Dorsal lumbar spinal cord compared with lumbar dorsal root ganglia in wild-type mice (1 to 247 of 4958)

Whole-tissue proteomes of the dorsal lumbar spinal cord and the L3 to L5 dorsal root ganglia from adult wild-type mice are compared here. The ganglia hold sensory neuron cell bodies with satellite glia, Schwann cells and connective tissue. The dorsal spinal cord holds the central terminals of those neurons, dorsal horn neurons, astrocytes and oligodendrocytes.

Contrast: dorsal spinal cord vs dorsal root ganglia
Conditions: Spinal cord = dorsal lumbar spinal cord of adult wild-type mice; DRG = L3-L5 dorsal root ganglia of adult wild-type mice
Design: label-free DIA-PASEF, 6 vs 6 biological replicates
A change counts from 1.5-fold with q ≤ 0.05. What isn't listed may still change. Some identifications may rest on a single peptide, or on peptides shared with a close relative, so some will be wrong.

Of 7590 proteins compared, 2653 were higher and 2305 lower in “Spinal cord” than in “DRG”.

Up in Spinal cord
Cc2d2a (Coiled-coil and C2 domain-containing protein 2A): 270-fold; Cldn11 (Claudin-11): 140-fold; Slc32a1 (Vesicular inhibitory amino acid transporter): 110-fold; Tspan2 (Tetraspanin-2): 100-fold; Slc6a9 (Sodium- and chloride-dependent glycine transporter 1): 90-fold; Llgl1 (Lethal(2) giant larvae protein homolog 1): 84-fold; Slc6a6 (Sodium- and chloride-dependent taurine transporter): 83-fold; Mog (Myelin-oligodendrocyte glycoprotein): 76-fold; Cacna1a (Voltage-dependent P/Q-type calcium channel subunit alpha-1A): 68-fold; Hapln2 (Hyaluronan and proteoglycan link protein 2): 60-fold; Lamp5 (Lysosome-associated membrane glycoprotein 5): 57-fold; Omg (Oligodendrocyte-myelin glycoprotein): 57-fold; Slc6a11 (Sodium- and chloride-dependent GABA transporter 3): 50-fold; Sv2a (Synaptic vesicle glycoprotein 2A): 42-fold; Rab3d (Ras-related protein Rab-3D): 41-fold; Btbd17 (BTB/POZ domain-containing protein 17): 38-fold; Ermn (Ermin): 38-fold; Aqp4 (Aquaporin-4): 38-fold; Pde1b (Dual specificity calcium/calmodulin-dependent 3',5'-cyclic nucleotide phosphodiesterase 1B): 36-fold; Hapln4 (Hyaluronan and proteoglycan link protein 4): 34-fold; Slc6a1 (Sodium- and chloride-dependent GABA transporter 1): 33-fold; Mrpl51 (Large ribosomal subunit protein mL51): 31-fold; Slc8a1 (Sodium/calcium exchanger 1): 31-fold; Fam171a2 (Protein FAM171A2): 31-fold; Ptprz1 (Receptor-type tyrosine-protein phosphatase zeta): 31-fold; Slc1a2 (Excitatory amino acid transporter 2): 30-fold; Slc6a5 (Sodium- and chloride-dependent glycine transporter 2): 29-fold.
Gfap (Glial fibrillary acidic protein): 29-fold; Glrb (Glycine receptor subunit beta): 27-fold; Vcan (Versican core protein): 27-fold; Cacna2d2 (Voltage-dependent calcium channel subunit alpha-2/delta-2): 26-fold; Ap3b1/Ap3b2 (AP-3 complex subunit beta-1): 25-fold; Dock2 (Dedicator of cytokinesis protein 2): 24-fold; Gap43 (Neuromodulin): 24-fold; Bcan (Brevican core protein): 24-fold; Snca/Sncb (Alpha-synuclein): 23-fold; Gpr37 (Prosaposin receptor GPR37): 23-fold; Pcdhga4 (Protocadherin gamma-A4): 23-fold; Slc12a5 (Solute carrier family 12 member 5): 22-fold; Ppp1r3f (Protein phosphatase 1 regulatory subunit 3F): 22-fold; Ly6h (Lymphocyte antigen 6H): 22-fold; Gja1 (Gap junction alpha-1 protein): 21-fold; Serpinb1b (Leukocyte elastase inhibitor B): 21-fold; Timm44 (Mitochondrial import inner membrane translocase subunit TIM44): 21-fold; Gltp (Glycolipid transfer protein): 21-fold; Ca14 (Carbonic anhydrase 14): 21-fold; Mob4 (MOB-like protein phocein): 21-fold; Gad1 (Glutamate decarboxylase 1): 21-fold; Gjb6 (Gap junction beta-6 protein): 20-fold; Negr1 (Neuronal growth regulator 1): 20-fold; Nrxn3: 19-fold; Wwc2 (Protein WWC2): 19-fold; Rab3c (Ras-related protein Rab-3C): 19-fold; Scn1a (Sodium channel protein type 1 subunit alpha): 19-fold.
Mlc1 (Membrane protein MLC1): 19-fold; Kcnc3 (Voltage-gated potassium channel KCNC3): 19-fold; Ddc (Aromatic-L-amino-acid decarboxylase): 18-fold; Anln (Anillin): 18-fold; Kmt2a (Histone-lysine N-methyltransferase 2A): 18-fold; Gabbr2 (Gamma-aminobutyric acid type B receptor subunit 2): 18-fold; Stx1b (Syntaxin-1B): 17-fold; Syn2 (Synapsin-2): 17-fold.

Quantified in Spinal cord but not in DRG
H3c1 (Histone H3.1): 6/6 replicates; Hspa1l/Hspa2/Hspa5/… (Heat shock 70 kDa protein 1-like): 6/6 replicates; Mobp (Myelin-associated oligodendrocyte basic protein): 6/6 replicates; Cacna1e (Voltage-dependent R-type calcium channel subunit alpha-1E): 6/6 replicates; H2ax (Histone H2AX): 6/6 replicates; Glra1 (Glycine receptor subunit alpha-1): 6/6 replicates; Magoh/Magohb (Protein mago nashi homolog): 6/6 replicates; Efnb3 (Ephrin-B3): 6/6 replicates; Unc13c (Protein unc-13 homolog C): 6/6 replicates; Slc17a7 (Vesicular glutamate transporter 1): 6/6 replicates; Gabarap/Gabarapl1/Gabarapl2 (Gamma-aminobutyric acid receptor-associated protein): 6/6 replicates.
Arnt2 (Aryl hydrocarbon receptor nuclear translocator 2): 6/6 replicates; Sox9 (Transcription factor SOX-9): 5/6 replicates; Bsn (Protein bassoon): 6/6 replicates; Slc7a10 (Asc-type amino acid transporter 1): 6/6 replicates; Ppp1r14a (Protein phosphatase 1 regulatory subunit 14A): 6/6 replicates; Map6d1 (MAP6 domain-containing protein 1): 6/6 replicates; Slc22a23 (Solute carrier family 22 member 23): 6/6 replicates; Acan (Aggrecan core protein): 6/6 replicates; Grin2c (Glutamate receptor ionotropic, NMDA 2C): 5/6 replicates; Cpm (Carboxypeptidase M): 6/6 replicates; Slc30a3 (Probable proton-coupled zinc antiporter SLC30A3): 6/6 replicates.
Nlgn2/Nlgn3/Nlgn4l (Neuroligin-2): 6/6 replicates; Fam149b1 (Primary cilium assembly protein FAM149B1): 6/6 replicates; Gria1 (Glutamate receptor 1): 6/6 replicates; Flt1/Kit/Mapk1/… (Vascular endothelial growth factor receptor 1): 6/6 replicates; Pdyn (Proenkephalin-B): 5/6 replicates; Cacng2 (Voltage-dependent calcium channel gamma-2 subunit): 6/6 replicates; Shd (SH2 domain-containing adapter protein D): 6/6 replicates; Slc38a3 (Sodium-coupled neutral amino acid transporter 3): 6/6 replicates; Stmn4 (Stathmin-4): 6/6 replicates; Actn2 (Alpha-actinin-2): 6/6 replicates; Syt12 (Synaptotagmin-12): 6/6 replicates.
Shank1 (SH3 and multiple ankyrin repeat domains protein 1): 6/6 replicates; Gabra1/Gabra2/Gabra3 (Gamma-aminobutyric acid receptor subunit alpha-1): 6/6 replicates; Mtatp8 (ATP synthase F(0) complex subunit 8): 6/6 replicates; Dgkb (Diacylglycerol kinase beta): 6/6 replicates; Gabrb1/Gabrb2/Gabrb3 (Gamma-aminobutyric acid receptor subunit beta-1): 6/6 replicates; Slc39a12 (Zinc transporter ZIP12): 6/6 replicates; Gprin1 (G protein-regulated inducer of neurite outgrowth 1): 6/6 replicates; Tmem9/Tmem9b (Proton-transporting V-type ATPase complex assembly regulator TMEM9): 6/6 replicates; Adcy8 (Adenylate cyclase type 8): 6/6 replicates; Grm5 (Metabotropic glutamate receptor 5): 6/6 replicates; Pycr1/Pycr2 (Pyrroline-5-carboxylate reductase 1, mitochondrial): 6/6 replicates.
Gabra3 (Gamma-aminobutyric acid receptor subunit alpha-3): 6/6 replicates; Slc22a4 (Solute carrier family 22 member 4): 6/6 replicates; Agap2 (Arf-GAP with GTPase, ANK repeat and PH domain-containing protein 2): 6/6 replicates; Eva1a (Protein eva-1 homolog A): 5/6 replicates; Scn2a (Sodium channel protein type 2 subunit alpha): 6/6 replicates; Akap7: 6/6 replicates; Scn2b (Sodium channel regulatory subunit beta-2): 6/6 replicates; Sh3gl3 (Endophilin-A3): 6/6 replicates; Panx2 (Pannexin-2): 6/6 replicates; Pde8a (High affinity cAMP-specific and IBMX-insensitive 3',5'-cyclic phosphodiesterase 8A): 6/6 replicates; Robo1 (Roundabout homolog 1): 6/6 replicates.
Scrg1 (Scrapie-responsive protein 1): 6/6 replicates; Opalin (Opalin): 6/6 replicates; Cdk18 (Cyclin-dependent kinase 18): 6/6 replicates; Syt3 (Synaptotagmin-3): 6/6 replicates; Tenm1/Tenm4 (Teneurin-1): 6/6 replicates; Slc14a1 (Urea transporter 1): 6/6 replicates; Pde4a/Pde4d (3',5'-cyclic-AMP phosphodiesterase 4A): 6/6 replicates.

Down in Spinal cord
Cog4 (Conserved oligomeric Golgi complex subunit 4): 97-fold; Col28a1 (Collagen alpha-1(XXVIII) chain): 66-fold; H2ac21 (Histone H2A type 2-B): 61-fold; Lum (Lumican): 58-fold; Dnajc17 (DnaJ homolog subfamily C member 17): 50-fold; Pmp2 (Myelin P2 protein): 45-fold; Fbln5 (Fibulin-5): 33-fold; Sgcb (Beta-sarcoglycan): 31-fold; Itgb4 (Integrin beta-4): 30-fold; Ddx47 (Probable ATP-dependent RNA helicase DDX47): 30-fold; Ogn (Mimecan): 29-fold; Dcn (Decorin): 27-fold; Nup85 (Nuclear pore complex protein Nup85): 24-fold; Kirrel1 (Kin of IRRE-like protein 1): 24-fold.
Sgcd (Delta-sarcoglycan): 23-fold; S100a9 (Protein S100-A9): 22-fold; Sbspon (Somatomedin-B and thrombospondin type-1 domain-containing protein): 20-fold; Itpr3 (Inositol 1,4,5-trisphosphate-gated calcium channel ITPR3): 18-fold; Dpt (Dermatopontin): 18-fold; Cfh (Complement factor H): 18-fold; Slc9a9 (Sodium/hydrogen exchanger 9): 17-fold; Postn (Periostin): 17-fold; Cavin3 (Caveolae-associated protein 3): 17-fold; Tmtc3 (Protein O-mannosyl-transferase TMTC3): 17-fold; Col6a2 (Collagen alpha-2(VI) chain): 17-fold; Ctnnal1 (Alpha-catulin): 16-fold; Gbp4 (Guanylate-binding protein 4): 16-fold; Tmsb10 (Thymosin beta-10): 16-fold.
Serpinc1 (Antithrombin-III): 16-fold; Col14a1 (Collagen alpha-1(XIV) chain): 16-fold; Lama4 (Laminin subunit alpha-4): 16-fold; Fbn1 (Fibrillin-1): 15-fold; Tgfbi (Transforming growth factor-beta-induced protein ig-h3): 15-fold; Igdcc4 (Immunoglobulin superfamily DCC subclass member 4): 14-fold; Col15a1 (Collagen alpha-1(XV) chain): 14-fold; Lamb1 (Laminin subunit beta-1): 14-fold; Smarcc1/Smarcc2 (SWI/SNF complex subunit SMARCC1): 14-fold; Ikbip (Inhibitor of nuclear factor kappa-B kinase-interacting protein): 14-fold; Cog2 (Conserved oligomeric Golgi complex subunit 2): 13-fold; Col1a2 (Collagen alpha-2(I) chain): 13-fold; Prelp (Prolargin): 13-fold; Ugt1a6 (UDP-glucuronosyltransferase 1A6): 13-fold.
Art3 (Ecto-ADP-ribosyltransferase 3): 13-fold; Vwa1 (von Willebrand factor A domain-containing protein 1): 13-fold; Chil3 (Chitinase-like protein 3): 13-fold; Pdia5 (Protein disulfide-isomerase A5): 13-fold; Fgf2 (Fibroblast growth factor 2): 12-fold; Uggt1 (UDP-glucose:glycoprotein glucosyltransferase 1): 12-fold; Itih1 (Inter-alpha-trypsin inhibitor heavy chain H1): 11-fold; Ehd2 (EH domain-containing protein 2): 11-fold; Fmo1 (Flavin-containing monooxygenase 1): 11-fold; Ankrd52 (Serine/threonine-protein phosphatase 6 regulatory ankyrin repeat subunit C): 11-fold; Cstf1 (Cleavage stimulation factor subunit 1): 11-fold; Col1a1 (Collagen alpha-1(I) chain): 11-fold; Ascc3 (Activating signal cointegrator 1 complex subunit 3): 11-fold; Sgce (Epsilon-sarcoglycan): 11-fold.
Ndn (Necdin): 11-fold; Thoc7 (THO complex subunit 7 homolog): 11-fold; Aoc3 (Amine oxidase [copper-containing] 3): 11-fold; Serpina1c/Serpina1d/Serpina1e (Alpha-1-antitrypsin 1-3): 11-fold; H2ac20/Hist2h2aa1 (Histone H2A type 2-C): 11-fold.

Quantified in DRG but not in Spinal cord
H3-3a/H3-5/H3c1/… (Histone H3.3): 6/6 replicates; Sfn/Ywhab/Ywhae/… (14-3-3 protein sigma): 6/6 replicates; Tubb1/Tubb2a/Tubb2b/… (Tubulin beta-1 chain): 6/6 replicates; Mcpt4 (Mast cell protease 4): 6/6 replicates; Cpa3 (Mast cell carboxypeptidase A): 6/6 replicates; Large1 (Xylosyl- and glucuronyltransferase LARGE1): 6/6 replicates; Orm3 (Alpha-1-acid glycoprotein 3): 5/6 replicates; Cma1 (Chymase): 6/6 replicates; Col6a5 (Collagen alpha-5(VI) chain): 6/6 replicates; Iqgap2 (Ras GTPase-activating-like protein IQGAP2): 6/6 replicates; Eppk1/Plec (Epiplakin): 6/6 replicates; S100a4 (Protein S100-A4): 6/6 replicates; Cldn19 (Claudin-19): 6/6 replicates; Col5a2 (Collagen alpha-2(V) chain): 6/6 replicates; Plekha4 (Pleckstrin homology domain-containing family A member 4): 6/6 replicates; Aspn (Asporin): 6/6 replicates; Islr (Immunoglobulin superfamily containing leucine-rich repeat protein): 6/6 replicates; Papln (Papilin): 6/6 replicates.
Myd88 (Myeloid differentiation primary response protein MyD88): 6/6 replicates; Col3a1 (Collagen alpha-1(III) chain): 6/6 replicates; Cand2 (Cullin-associated NEDD8-dissociated protein 2): 6/6 replicates; Tle1/Tle3 (Transducin-like enhancer protein 1): 6/6 replicates; Prrg3 (Transmembrane gamma-carboxyglutamic acid protein 3): 6/6 replicates; Exosc3 (Exosome complex component RRP40): 6/6 replicates; Matn2 (Matrilin-2): 6/6 replicates; Nmi (N-myc-interactor): 6/6 replicates; Apoa2 (Apolipoprotein A-II): 6/6 replicates; Baz2a (Bromodomain adjacent to zinc finger domain protein 2A): 6/6 replicates; Cux1: 6/6 replicates; Pkig (cAMP-dependent protein kinase inhibitor gamma): 6/6 replicates; Hkdc1 (Hexokinase HKDC1): 5/6 replicates; Tpsb2 (Tryptase beta-2): 6/6 replicates; Itga2 (Integrin alpha-2): 6/6 replicates; Ndst4 (Bifunctional heparan sulfate N-deacetylase/N-sulfotransferase 4): 6/6 replicates; Tia1/Tial1 (Cytotoxic granule associated RNA binding protein TIA1): 6/6 replicates; Ugdh (UDP-glucose 6-dehydrogenase): 6/6 replicates.
Crip1 (Cysteine-rich protein 1): 6/6 replicates; Ltbp4 (Latent-transforming growth factor beta-binding protein 4): 6/6 replicates; Golt1b (Vesicle transport protein GOT1B): 6/6 replicates; Mfap5 (Microfibrillar-associated protein 5): 5/6 replicates; Kif14 (Kinesin-like protein KIF14): 5/6 replicates; Col5a1 (Collagen alpha-1(V) chain): 6/6 replicates; Afm (Afamin): 6/6 replicates; Hps1 (BLOC-3 complex member HPS1): 6/6 replicates; Psmb9: 6/6 replicates; Myo9b (Unconventional myosin-IXb): 6/6 replicates; Cldn1 (Claudin-1): 6/6 replicates; Evc2 (Limbin): 6/6 replicates; Uaca (Uveal autoantigen with coiled-coil domains and ankyrin repeats): 6/6 replicates; Amy1 (Alpha-amylase 1): 6/6 replicates; H2-Q8 (H-2 class I histocompatibility antigen, Q8 alpha chain): 6/6 replicates; Pirt (Phosphoinositide-interacting protein): 6/6 replicates; Extl3 (Exostosin-like 3): 6/6 replicates; Dnah17 (Dynein axonemal heavy chain 17): 5/6 replicates.
Abca8a/Abca9 (ABC-type organic anion transporter ABCA8A): 6/6 replicates; Fetub (Fetuin-B): 6/6 replicates; Efemp1 (EGF-containing fibulin-like extracellular matrix protein 1): 6/6 replicates; Ctsc (Dipeptidyl peptidase 1): 6/6 replicates; Dpep1 (Dipeptidase 1): 6/6 replicates; Nsun4: 6/6 replicates; Mrc2 (C-type mannose receptor 2): 6/6 replicates; Dpy30 (Protein dpy-30 homolog): 5/6 replicates.

Proteins higher in spinal cord include CNS myelin (Mog, Cldn11, Omg; Mobp not detected in ganglia), astrocyte proteins (Gfap, Aqp4, Slc1a2) and inhibitory synapse machinery (Slc32a1, Slc6a5, Glrb). Higher in the ganglia are the peripheral myelin protein Pmp2 and connective-tissue proteins (lumican, decorin, periostin). Mast cell proteases (Mcpt4, Cpa3, Cma1) were not detected in spinal cord, reflecting the connective tissue and resident immune cells of the ganglia.